**BGLU13 Beta-glucosidase 13, Oryza sativa**

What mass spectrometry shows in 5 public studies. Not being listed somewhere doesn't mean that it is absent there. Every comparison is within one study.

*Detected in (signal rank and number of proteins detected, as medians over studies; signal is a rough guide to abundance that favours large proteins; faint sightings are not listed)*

- leaf (Oryza sativa with Magnaporthe oryzae) | #720 of 2300 (1 study)
- seedling | #2000 of 4200 (1 study)
- leaf | #2900 of 6800 (4 studies, 750 to 4500)